NTRK2 Tyrosine-protein kinase receptor in Macaca mulatta [F7DGW1]

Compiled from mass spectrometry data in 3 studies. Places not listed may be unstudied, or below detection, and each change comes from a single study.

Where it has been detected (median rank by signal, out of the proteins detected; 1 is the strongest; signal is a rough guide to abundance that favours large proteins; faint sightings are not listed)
* seminal plasma [no. 470 of 1600 (1 study)]
* cerebrospinal fluid [no. 500 of 750 (1 study)]
* frontal pole [no. 1700 of 6000 (1 study)]
* superior temporal gyrus [no. 2000 of 6000 (1 study)]
* supramarginal gyrus [no. 2000 of 6200 (1 study)]
* hippocampus [no. 2200 of 5800 (1 study)]
* hypothalamus [no. 2300 of 6100 (1 study)]